**N-Palmitoyltaurine**

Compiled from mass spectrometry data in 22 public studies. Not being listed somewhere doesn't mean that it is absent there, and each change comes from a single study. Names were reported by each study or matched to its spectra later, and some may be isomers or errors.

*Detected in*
  blood serum (Mus musculus) | 4 studies
  blood plasma (Homo sapiens) | 3 studies
  blood plasma (Mus musculus) | 3 studies
  right ventricle (Rattus norvegicus) | 2 studies
  skeletal muscle (Bos taurus) | 1 study
  fallopian tube epithelial cells (Homo sapiens) | 1 study
  monocytes (Homo sapiens) | 1 study
  brain (Mus musculus) | 1 study
  lung (Mus musculus) | 1 study
  blood plasma (Mus musculus with Plasmodium chabaudi) | 1 study
  heart (Mus musculus) | 1 study
  colon mucosa (Mus musculus) | 1 study
  stomach contents (Mus musculus) | 1 study
  proximal small intestine contents (Mus musculus) | 1 study
  mid small intestine contents (Mus musculus) | 1 study
  distal small intestine contents (Mus musculus) | 1 study
  cecal contents (Mus musculus) | 1 study
  colon contents (Mus musculus) | 1 study
  gastrocnemius muscle (Mus musculus) | 1 study
  blood plasma (Rattus norvegicus) | 1 study
  feces (microbial community with Homo sapiens) | 1 study

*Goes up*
  stool of people with primary Clostridioides difficile infection; week 4 vs week 1 after diagnosis: 2.8x (n=36)

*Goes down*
  luminal contents of the cecum of C57BL/6 mice; amoxicillin vs vehicle: 1.8x (n=6)
  luminal contents of the distal small intestine of C57BL/6 mice; amoxicillin vs vehicle: 3.5x (n=6)
  lung tissue of adult male C57BL/6J mice; ozone vs air, both on antibiotic water: 1.5x (n=7)